## Sus scrofa COPS8 – COP9 signalosome complex subunit 8 [A0A4X1TAC4]

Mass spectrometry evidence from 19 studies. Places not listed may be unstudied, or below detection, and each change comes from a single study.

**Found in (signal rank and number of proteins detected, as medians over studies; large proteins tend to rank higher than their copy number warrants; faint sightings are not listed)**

ileum	no. 400 of 3300 (1 study)
jejunum	no. 520 of 3500 (1 study)
stomach pylorus	no. 530 of 3000 (1 study)
cerebral cortex	no. 1200 of 4600 (1 study)
skeletal muscle	no. 1000 of 3000 (1 study)
heart	no. 900 of 2400 (1 study)
IPEC-J2 cells	no. 860 of 2000 (1 study)
IPEC-J2 cells (Sus scrofa with Salmonella enterica)	no. 860 of 2100 (1 study)
pancreatic ductal organoids	no. 1800 of 8300 (1 study)
liver	no. 1500 of 5600 (1 study)
fermented sausage (Sus scrofa with Lactococcus lactis)	no. 930 of 1900 (1 study)
caudate nucleus	no. 1500 of 5100 (1 study)
lung	no. 1500 of 4600 (1 study)
pancreas	no. 1800 of 6500 (2 studies, 1500 to 2100)
vocal fold	no. 900 of 1600 (1 study)
lung	no. 1500 of 4200 (2 studies, 1500 to 1600)
heart left ventricle	no. 1400 of 3500 (1 study)
longissimus dorsi muscle	no. 2100 of 5100 (1 study)
airway leukocytes	no. 1500 of 2400 (1 study)
proximal colon	no. 2000 of 3500 (1 study)
lung lower lobe	no. 2000 of 3200 (1 study)
endometrium	no. 3200 of 5100 (1 study)
anterior pituitary cells	no. 4200 of 6400 (1 study)

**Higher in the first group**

6 months vs 0 months old, large-body Lijiang pigs [longissimus dorsi muscle of large-body Lijiang pigs]: 2x (n=3)
6 months vs 0 months old, small-body Lijiang pigs [longissimus dorsi muscle of small-body Lijiang pigs]: 1.6x (n=3)